Exportin-2 (CSE1L), Sus scrofa [I3LPP4]

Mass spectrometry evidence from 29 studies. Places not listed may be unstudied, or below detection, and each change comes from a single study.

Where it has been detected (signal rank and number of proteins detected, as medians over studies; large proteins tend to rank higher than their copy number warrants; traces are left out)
• IPEC-J2 cells: #90 of 2000 (1 study)
• IPEC-J2 cells (Sus scrofa with Salmonella enterica): #100 of 2100 (1 study)
• airway leukocytes: #140 of 2400 (1 study)
• kidney: #200 of 3300 (1 study)
• heart left ventricle: #230 of 3500 (1 study)
• pituitary gland: #430 of 6400 (1 study)
• pancreatic ductal organoids: #510 of 8300 (1 study)
• endometrium: #410 of 5100 (1 study)
• lung lower lobe: #440 of 3200 (1 study)
• lung upper lobe: #430 of 2900 (1 study)
• lung: #560 of 4200 (2 studies, 290 to 830)
• longissimus dorsi muscle: #680 of 5100 (1 study)
• oocytes: #460 of 1700 (1 study)
• artery: #510 of 2100 (1 study)
• pancreas: #910 of 6500 (2 studies, 660 to 1200)
• jejunum (Sus scrofa domesticus with Porcine epidemic diarrhea virus): #410 of 1300 (1 study)
• liver: #880 of 5600 (1 study)
• caudate nucleus: #850 of 5100 (1 study)
• jejunum: #480 of 1300 (1 study)
• anterior pituitary cells: #1100 of 6400 (1 study)
• vocal fold: #550 of 1600 (1 study)
• lung: #1000 of 4600 (1 study)
• sperm: #640 of 1800 (1 study)
• skeletal muscle: #860 of 3000 (1 study)
• proximal colon: #930 of 3500 (1 study)
• cerebral cortex: #1100 of 4600 (1 study)
• peripheral blood mononuclear cells: #950 of 2800 (1 study)
• ileum: #1100 of 3300 (1 study)
• stomach fundus: #980 of 2400 (1 study)
• granulosa cells: #1200 of 3700 (2 studies, 1200 to 1300)
• right atrium: #1700 of 5200 (1 study)
• right ventricle: #1700 of 5000 (1 study)
• heart: #1200 of 2400 (1 study)
• left atrium: #1800 of 5200 (1 study)
• breast: #1200 of 2200 (1 study)
• left ventricle: #1800 of 5000 (1 study)
• duodenum: #1700 of 3500 (1 study)
• stomach pylorus: #1600 of 3000 (1 study)
• distal colon: #1700 of 3200 (1 study)
• cecum: #1900 of 3500 (1 study)
• jejunum: #1900 of 3500 (1 study)

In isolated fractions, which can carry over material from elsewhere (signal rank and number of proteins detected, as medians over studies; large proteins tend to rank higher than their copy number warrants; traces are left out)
• liver, microsomes: #380 of 1600 (1 study)
• artery, decellularized extracellular matrix: #660 of 2400 (1 study)